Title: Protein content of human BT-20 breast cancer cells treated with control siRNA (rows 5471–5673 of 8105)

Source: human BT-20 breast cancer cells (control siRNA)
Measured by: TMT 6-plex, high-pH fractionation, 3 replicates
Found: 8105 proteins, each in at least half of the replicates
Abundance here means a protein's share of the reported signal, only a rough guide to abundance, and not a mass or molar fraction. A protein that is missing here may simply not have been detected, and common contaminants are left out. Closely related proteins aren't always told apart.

HPF1 (Histone PARylation factor 1) [Q9NWY4]: 20 ppm; CCNB3 (G2/mitotic-specific cyclin-B3) [Q8WWL7]: 20 ppm; ARAP1 (Arf-GAP with Rho-GAP domain, ANK repeat and PH domain-containing protein 1) [Q96P48]: 20 ppm; NDUFB11 (NADH dehydrogenase [ubiquinone] 1 beta subcomplex subunit 11, mitochondrial) [Q9NX14]: 20 ppm; FOXA1 (Hepatocyte nuclear factor 3-alpha) [P55317]: 20 ppm; COMMD2 (COMM domain-containing protein 2) [Q86X83]: 20 ppm; SH2D3A (SH2 domain-containing protein 3A) [Q9BRG2]: 20 ppm; CBX2 (Chromobox protein homolog 2) [Q14781]: 20 ppm; RNASEH2A (Ribonuclease H2 subunit A) [O75792]: 20 ppm; TVP23C (Golgi apparatus membrane protein TVP23 homolog) [C9JYS5]: 20 ppm; SNX29 (Sorting nexin-29) [Q8TEQ0]: 20 ppm; SH3BP5L (SH3 domain-binding protein 5-like) [Q7L8J4]: 20 ppm; RABEPK (Rab9 effector protein with kelch motifs) [Q7Z6M1]: 20 ppm; ARPP19 (cAMP-regulated phosphoprotein 19) [H3BMD8]: 20 ppm; ITPRIP (Inositol 1,4,5-trisphosphate receptor-interacting protein) [Q8IWB1]: 20 ppm; NDUFS4 (NADH dehydrogenase [ubiquinone] iron-sulfur protein 4, mitochondrial) [O43181]: 20 ppm; RNF167 (E3 ubiquitin-protein ligase RNF167) [Q9H6Y7]: 20 ppm; NUDT16 (U8 snoRNA-decapping enzyme) [Q96DE0]: 20 ppm; SPDL1 (Protein Spindly) [Q96EA4]: 20 ppm; MRPL54 (Large ribosomal subunit protein mL54) [Q6P161]: 20 ppm; SCAI (Protein SCAI) [Q8N9R8]: 20 ppm; LTBR (Tumor necrosis factor receptor superfamily member 3) [P36941]: 20 ppm; ITM2C (Integral membrane protein 2C) [Q9NQX7]: 20 ppm; MAP4K3 (Mitogen-activated protein kinase kinase kinase kinase 3) [Q8IVH8]: 20 ppm; R3HDM1 (R3H domain-containing protein 1) [Q15032]: 20 ppm; LDAF1 (Lipid droplet assembly factor 1) [Q96B96]: 20 ppm; ABHD2 (Monoacylglycerol lipase ABHD2) [P08910]: 20 ppm; NRF1 (Nuclear respiratory factor 1) [Q16656]: 20 ppm; VIPAS39 (Spermatogenesis-defective protein 39 homolog) [G3V4K3]: 20 ppm; UBE2J1 (Ubiquitin-conjugating enzyme E2 J1) [Q9Y385]: 20 ppm.
PISD (Phosphatidylserine decarboxylase proenzyme, mitochondrial) [Q9UG56]: 20 ppm; MED10 (Mediator of RNA polymerase II transcription subunit 10) [Q9BTT4]: 20 ppm; LZTR1 (Leucine-zipper-like transcriptional regulator 1) [Q8N653]: 20 ppm; TIAM1 (Rho guanine nucleotide exchange factor TIAM1) [Q13009]: 20 ppm; UBL7 (Ubiquitin-like protein 7) [Q96S82]: 20 ppm; PRMT6 (Protein arginine N-methyltransferase 6) [Q96LA8]: 20 ppm; UVRAG (UV radiation resistance-associated gene protein) [Q9P2Y5]: 20 ppm; MSL2 (E3 ubiquitin-protein ligase MSL2) [Q9HCI7]: 20 ppm; HLA-DQB1 (HLA class II histocompatibility antigen, DQ beta 1 chain) [P01920]: 20 ppm; GGA2 (ADP-ribosylation factor-binding protein GGA2) [Q9UJY4]: 20 ppm; GALT (Galactose-1-phosphate uridylyltransferase) [P07902]: 20 ppm; TAPBPL (Tapasin-related protein) [Q9BX59]: 20 ppm; TAF6L (TAF6-like RNA polymerase II p300/CBP-associated factor-associated factor 65 kDa subunit 6L) [Q9Y6J9]: 20 ppm; CCNT2 (Cyclin-T2) [O60583]: 20 ppm; UBE2G2 (Ubiquitin-conjugating enzyme E2 G2) [P60604]: 19 ppm; PLSCR3 (Phospholipid scramblase 3) [Q9NRY6]: 19 ppm; MSL1 (Male-specific lethal 1 homolog) [Q68DK7]: 19 ppm; TBC1D22B (TBC1 domain family member 22B) [Q9NU19]: 19 ppm; UAP1 (UDP-N-acetylhexosamine pyrophosphorylase) [Q16222]: 19 ppm; MGMT (Methylated-DNA--protein-cysteine methyltransferase) [P16455]: 19 ppm; ING2 (Inhibitor of growth protein 2) [Q9H160]: 19 ppm; WDR41 (WD repeat-containing protein 41) [Q9HAD4]: 19 ppm; EPHB4 (Ephrin type-B receptor 4) [P54760]: 19 ppm; SLC35E1 (Solute carrier family 35 member E1) [Q96K37]: 19 ppm; MCL1 (Induced myeloid leukemia cell differentiation protein Mcl-1) [Q07820]: 19 ppm; ZFP36L1 (mRNA decay activator protein ZFP36L1) [Q07352]: 19 ppm; TMEM181 (Transmembrane protein 181) [Q9P2C4]: 19 ppm; CLDN3 (Claudin-3) [O15551]: 19 ppm; MVK (Mevalonate kinase) [Q03426]: 19 ppm; WDSUB1 (WD repeat, SAM and U-box domain-containing protein 1) [Q8N9V3]: 19 ppm.
PTAR1 (Protein prenyltransferase alpha subunit repeat-containing protein 1) [Q7Z6K3]: 19 ppm; SDCBP (Syndecan binding protein (Syntenin), isoform CRA_a) [G5EA09]: 19 ppm; LAMC2 (Laminin subunit gamma-2) [Q13753]: 19 ppm; MED30 (Mediator of RNA polymerase II transcription subunit 30) [Q96HR3]: 19 ppm; DUSP23 (Dual specificity protein phosphatase 23) [Q9BVJ7]: 19 ppm; USF2 (Upstream stimulatory factor 2) [Q15853]: 19 ppm; TMX4 (Thioredoxin-related transmembrane protein 4) [Q9H1E5]: 19 ppm; USP40 (Ubiquitin carboxyl-terminal hydrolase 40) [Q9NVE5]: 19 ppm; SC5D (Lathosterol oxidase) [O75845]: 19 ppm; ARRDC1 (Arrestin domain-containing protein 1) [Q8N5I2]: 19 ppm; C12orf45 (NOP protein chaperone 1) [A0A087WT30]: 19 ppm; TSEN2 (tRNA-splicing endonuclease subunit Sen2) [Q8NCE0]: 19 ppm; RER1 (Protein RER1) [Q9P0H9]: 19 ppm; ADO (2-aminoethanethiol dioxygenase) [Q96SZ5]: 19 ppm; ANKRD52 (Serine/threonine-protein phosphatase 6 regulatory ankyrin repeat subunit C) [Q8NB46]: 19 ppm; COP1 (E3 ubiquitin-protein ligase COP1) [Q8NHY2]: 19 ppm; GNL3L (Guanine nucleotide-binding protein-like 3-like protein) [Q9NVN8]: 19 ppm; GTF2E1 (General transcription factor IIE subunit 1) [P29083]: 19 ppm; MARVELD2 (MARVEL domain-containing protein 2) [Q8N4S9]: 19 ppm; KLF16 (Krueppel-like factor 16) [Q9BXK1]: 19 ppm; MTX3 (Metaxin-3) [Q5HYI7]: 19 ppm; NDRG2 (Protein NDRG2) [Q9UN36]: 19 ppm; SLC25A46 (Mitochondrial outer membrane protein SLC25A46) [Q96AG3]: 19 ppm; CROCC (Rootletin) [Q5TZA2]: 19 ppm; B3GNT3 (N-acetyllactosaminide beta-1,3-N-acetylglucosaminyltransferase 3) [Q9Y2A9]: 19 ppm; COX7B (Cytochrome c oxidase subunit 7B, mitochondrial) [P24311]: 19 ppm; PHLDA2 (Pleckstrin homology-like domain family A member 2) [Q53GA4]: 19 ppm; SLC25A25 (Mitochondrial adenyl nucleotide antiporter SLC25A25) [Q6KCM7]: 19 ppm; UBE2L6 (Ubiquitin/ISG15-conjugating enzyme E2 L6) [O14933]: 19 ppm; ATF6 (Cyclic AMP-dependent transcription factor ATF-6 alpha) [P18850]: 19 ppm.
FAM110A (Protein FAM110A) [Q9BQ89]: 19 ppm; DDX55 (ATP-dependent RNA helicase DDX55) [Q8NHQ9]: 19 ppm; NOMO3 (Nodal modulator 3) [J3KN36]: 19 ppm; ST8SIA6 (Alpha-2,8-sialyltransferase 8F) [P61647]: 19 ppm; SLC39A11 (Zinc transporter ZIP11) [Q8N1S5]: 19 ppm; SDC3 (Syndecan-3) [O75056]: 19 ppm; E2F4 (Transcription factor E2F4) [Q16254]: 19 ppm; LENG1 (Leukocyte receptor cluster member 1) [Q96BZ8]: 19 ppm; MINDY1 (Ubiquitin carboxyl-terminal hydrolase MINDY-1) [Q8N5J2]: 19 ppm; COPS7B (COP9 signalosome complex subunit 7b) [Q9H9Q2]: 19 ppm; BLOC1S3 (Biogenesis of lysosome-related organelles complex 1 subunit 3) [Q6QNY0]: 19 ppm; TAF12 (Transcription initiation factor TFIID subunit 12) [Q16514]: 19 ppm; NTN4 (Netrin-4) [Q9HB63]: 19 ppm; ARSD (Arylsulfatase D) [P51689]: 19 ppm; ZNF131 (Zinc finger protein 131) [P52739]: 19 ppm; SH3BGRL3 (SH3 domain-binding glutamic acid-rich-like protein 3) [A0A087WV23]: 19 ppm; TUSC3 (Dolichyl-diphosphooligosaccharide--protein glycosyltransferase subunit TUSC3) [Q13454]: 19 ppm; MRPL18 (Large ribosomal subunit protein uL18m) [Q9H0U6]: 19 ppm; TJAP1 (Tight junction-associated protein 1) [Q5JTD0]: 19 ppm; DIPK2A (Divergent protein kinase domain 2A) [Q8NDZ4]: 19 ppm; CXXC1 (CXXC-type zinc finger protein 1) [Q9P0U4]: 19 ppm; TRMT2B (tRNA (uracil-5-)-methyltransferase homolog B) [Q96GJ1]: 19 ppm; GDPD1 (Lysophospholipase D GDPD1) [Q8N9F7]: 19 ppm; VPS9D1 (VPS9 domain-containing protein 1) [Q9Y2B5]: 19 ppm; NLRX1 (NLR family member X1) [Q86UT6]: 19 ppm; ZMIZ2 (Zinc finger MIZ domain-containing protein 2) [A0A087X127]: 19 ppm; KAZN (Kazrin) [Q674X7]: 19 ppm; TMEM131 (Transmembrane protein 131) [Q92545]: 19 ppm; ROGDI (Protein rogdi homolog) [Q9GZN7]: 19 ppm; GPR39 (G-protein coupled receptor 39) [O43194]: 19 ppm.
COMMD10 (COMM domain-containing protein 10) [Q9Y6G5]: 19 ppm; FGD6 (FYVE, RhoGEF and PH domain-containing protein 6) [Q6ZV73]: 19 ppm; CERCAM (Inactive glycosyltransferase 25 family member 3) [Q5T4B2]: 19 ppm; HSD17B7 (3-keto-steroid reductase/17-beta-hydroxysteroid dehydrogenase 7) [P56937]: 19 ppm; OSGEPL1 (tRNA N6-adenosine threonylcarbamoyltransferase, mitochondrial) [Q9H4B0]: 19 ppm; ARHGEF17 (Rho guanine nucleotide exchange factor 17) [Q96PE2]: 19 ppm; CNOT4 (CCR4-NOT transcription complex subunit 4) [O95628]: 19 ppm; CAPN5 (Calpain-5) [E7EV01]: 19 ppm; TAF1C (TATA box-binding protein-associated factor RNA polymerase I subunit C) [Q15572]: 19 ppm; PALMD (Palmdelphin) [Q9NP74]: 19 ppm; TGS1 (Trimethylguanosine synthase) [Q96RS0]: 19 ppm; PIGA (Phosphatidylinositol N-acetylglucosaminyltransferase subunit A) [P37287]: 19 ppm; SIGMAR1 (Sigma non-opioid intracellular receptor 1) [Q99720]: 19 ppm; LZIC (Protein LZIC) [Q8WZA0]: 19 ppm; VPS13D (Intermembrane lipid transfer protein VPS13D) [Q5THJ4]: 19 ppm; ABLIM1 (Actin-binding LIM protein 1) [Q5T6N4]: 19 ppm; NDUFB7 (NADH dehydrogenase [ubiquinone] 1 beta subcomplex subunit 7) [P17568]: 19 ppm; NT5C (5'(3')-deoxyribonucleotidase, cytosolic type) [Q8TCD5]: 19 ppm; GALNT1 (Polypeptide N-acetylgalactosaminyltransferase 1) [Q10472]: 19 ppm; GTPBP8 (GTP-binding protein 8) [Q8N3Z3]: 19 ppm; LIN54 (Protein lin-54 homolog) [Q6MZP7]: 19 ppm; CEP44 (Centrosomal protein of 44 kDa) [Q9C0F1]: 19 ppm; LPIN1 (Phosphatidate phosphatase LPIN1) [Q14693]: 19 ppm; LIN7B (Protein lin-7 homolog B) [Q9HAP6]: 19 ppm; TSPAN13 (Tetraspanin-13) [O95857]: 19 ppm; MTF2 (Metal-response element-binding transcription factor 2) [Q9Y483]: 19 ppm; HPS3 (BLOC-2 complex member HPS3) [Q969F9]: 19 ppm; MTIF3 (Translation initiation factor IF-3, mitochondrial) [Q9H2K0]: 19 ppm; DDX19B (ATP-dependent RNA helicase DDX19B) [H3BQK0]: 19 ppm; SHROOM2 (Protein Shroom2) [Q13796]: 19 ppm.
MACROH2A2 (Core histone macro-H2A.2) [Q9P0M6]: 19 ppm; CUSTOS (Protein CUSTOS) [Q96C57]: 19 ppm; NME1 (Nucleoside diphosphate kinase A) [P15531]: 19 ppm; PCDH7 (Protocadherin-7) [O60245]: 19 ppm; PLEKHM2 (Pleckstrin homology domain-containing family M member 2) [Q8IWE5]: 19 ppm; NACC2 (Nucleus accumbens-associated protein 2) [Q96BF6]: 19 ppm; ZKSCAN4 (Zinc finger protein with KRAB and SCAN domains 4) [Q969J2]: 19 ppm; ZNF652 (Zinc finger protein 652) [Q9Y2D9]: 19 ppm; TTC9C (Tetratricopeptide repeat protein 9C) [Q8N5M4]: 18 ppm; TIMM22 (Mitochondrial import inner membrane translocase subunit Tim22) [Q9Y584]: 18 ppm; AP4E1 (AP-4 complex subunit epsilon-1) [Q9UPM8]: 18 ppm; RAB15 (Ras-related protein Rab-15) [P59190]: 18 ppm; TAB3 (TGF-beta-activated kinase 1 and MAP3K7-binding protein 3) [Q8N5C8]: 18 ppm; BAD (Bcl2-associated agonist of cell death) [Q92934]: 18 ppm; SLC35A4 (SLC35A4 upstream open reading frame protein) [L0R6Q1]: 18 ppm; MLLT3 (Protein AF-9) [P42568]: 18 ppm; PTGR3 (Prostaglandin reductase 3) [Q8N4Q0]: 18 ppm; KDSR (3-ketodihydrosphingosine reductase) [Q06136]: 18 ppm; N4BP3 (NEDD4-binding protein 3) [O15049]: 18 ppm; HUS1 (Checkpoint protein HUS1) [O60921]: 18 ppm; B4GALT7 (Beta-1,4-galactosyltransferase 7) [Q9UBV7]: 18 ppm; ZSCAN18 (Zinc finger and SCAN domain-containing protein 18) [Q8TBC5]: 18 ppm; KDM4B (Lysine-specific demethylase 4B) [F5GX28]: 18 ppm; PRKAR1B (cAMP-dependent protein kinase type I-beta regulatory subunit) [P31321]: 18 ppm; MVB12A (Multivesicular body subunit 12A) [Q96EY5]: 18 ppm; MTARC1 (Mitochondrial amidoxime-reducing component 1) [Q5VT66]: 18 ppm; BRIP1 (Fanconi anemia group J protein) [Q9BX63]: 18 ppm; GPAT4 (Glycerol-3-phosphate acyltransferase 4) [Q86UL3]: 18 ppm; FTSJ1 (tRNA (cytidine(32)/guanosine(34)-2'-O)-methyltransferase) [Q9UET6]: 18 ppm; METTL26 (Methyltransferase-like 26) [Q96S19]: 18 ppm.
CHPF (Chondroitin sulfate synthase 2) [Q8IZ52]: 18 ppm; PRMT7 (Protein arginine N-methyltransferase 7) [Q9NVM4]: 18 ppm; RIPK2 (Receptor-interacting serine/threonine-protein kinase 2) [O43353]: 18 ppm; ARL3 (ADP-ribosylation factor-like protein 3) [P36405]: 18 ppm; TAF7 (Transcription initiation factor TFIID subunit 7) [Q15545]: 18 ppm; ZDHHC13 (Palmitoyltransferase ZDHHC13) [Q8IUH4]: 18 ppm; ZFAND5 (AN1-type zinc finger protein 5) [O76080]: 18 ppm; TAF4 (Transcription initiation factor TFIID subunit 4) [O00268]: 18 ppm; TOP1MT (DNA topoisomerase I, mitochondrial) [Q969P6]: 18 ppm; PTER (N-acetyltaurine hydrolase) [Q96BW5]: 18 ppm; HEATR6 (HEAT repeat-containing protein 6) [Q6AI08]: 18 ppm; EXT2 (Exostosin-2) [Q93063]: 18 ppm; PANX1 (Pannexin-1) [Q96RD7]: 18 ppm; TMBIM6 (Bax inhibitor 1) [P55061]: 18 ppm; RPAP1 (RNA polymerase II-associated protein 1) [Q9BWH6]: 18 ppm; IFT172 (Intraflagellar transport protein 172 homolog) [Q9UG01]: 18 ppm; EMP2 (Epithelial membrane protein 2) [P54851]: 18 ppm; TMUB2 (Transmembrane and ubiquitin-like domain-containing protein 2) [Q71RG4]: 18 ppm; NDUFB8 (NADH dehydrogenase [ubiquinone] 1 beta subcomplex subunit 8, mitochondrial) [O95169]: 18 ppm; ZC3H8 (Zinc finger CCCH domain-containing protein 8) [Q8N5P1]: 18 ppm; EAF1 (ELL-associated factor 1) [Q96JC9]: 18 ppm; ADAP1 (Arf-GAP with dual PH domain-containing protein 1) [O75689]: 18 ppm; SLC30A7 (Zinc transporter 7) [Q8NEW0]: 18 ppm.